**Polar metabolites in human deceased-donor liver biopsies (LC-MS, positive mode)**

Wedge biopsies were cut from the right lobe of livers from deceased organ donors while the organs sat in cold storage before transplantation, then flash frozen. A targeted panel of small polar metabolites covering central carbon metabolism was measured by reversed-phase LC-MS in positive ion mode. The donors died of various causes.

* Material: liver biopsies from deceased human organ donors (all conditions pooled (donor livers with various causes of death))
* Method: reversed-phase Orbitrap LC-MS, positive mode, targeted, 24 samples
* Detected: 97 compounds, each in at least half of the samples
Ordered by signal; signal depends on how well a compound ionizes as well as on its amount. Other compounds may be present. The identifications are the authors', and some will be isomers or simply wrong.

* Creatine
* Carnitine
* Glutamine
* Hypoxanthine
* Phosphocholine
* Glutathione disulfide
* Proline
* Betaine
* Leucine
* Alanine or Sarcosine
* AMP
* Glycerol 3-phosphate
* Pyroglutamic acid
* CAR 3:0
* Glycerol
* Aspartic acid
* Phenylalanine
* Isoleucine
* Threonine or Homoserine
* 2-Aminoadipic acid or N-Methylglutamic acid
* Erythritol
* Taurine
* GABA
* Creatinine
* Isobutyrylcarnitine or Butyrylcarnitine
* Hexose
* Methylhistidine
* Hippuric acid
* Cysteinylglycine
* Isovalerylcarnitine or Valerylcarnitine
* Tryptophan
* N-Acetylneuraminic acid
* Uric acid
* N-Acetylglutamic acid
* Hexose 6-phosphate
* Cysteine
* D-Malic acid
* Methionine
* Cytosine
* Pipecolic acid
* Glucosamine or Mannosamine
* Hydroxyproline
* Adenine
* Uridine
* Citrulline
* Pantothenic acid
* Hypotaurine
* CMP
* Glutathione
* NAD+
* Guanine
* Succinic acid
* N-Amidinoaspartic acid
* Dihydroxyacetone phosphate
* Uracil
* Thymine
* Isocitric acid
* CDP-choline
* Phenethylamine
* N-alpha-Acetyllysine
* Hexose phosphate
* Picolinic acid
* 4-Hydroxyphenylglycine
* Hydroxyhippuric acid
* Lactic acid
* N-Acetylaspartic acid
* 5-Methylcytosine
* Diethanolamine
* N-Acetylputrescine
* CAR 8:0
* N-Acetylalanine
* CAR 10:0
* trans-Cinnamic acid
* Kynurenine
* Ribulose 5-phosphate
* LL-2,6-Diaminopimelic acid
* Cysteinesulfinic acid
* Hexose disaccharide
* Glucosamine 6-phosphate
* Phosphoserine
* Citric acid
* 3-Ureidopropionic acid
* Deoxyadenosine
* Anthranilic acid or 4-Aminobenzoic acid
* Xanthosine
* Cysteic acid
* 3-Amino-4-hydroxybenzoic acid
* S-Carboxymethylcysteine
* 3-Methoxytyramine
* CAR 12:0
* LPC 16:0
* 3-Hydroxy-3-methylglutaric acid
* 3'-CMP
* Imidazoleacetic acid
* 4-O-Methylgallic acid
* Methylmalonic acid
* Citramalic acid

Creatine, carnitine, glutamine and hypoxanthine lead the list, and short-chain acylcarnitines, betaine and phosphocholine also rank high. Hypoxanthine and AMP can build up in organs held without blood flow, because adenine nucleotides break down during cold storage.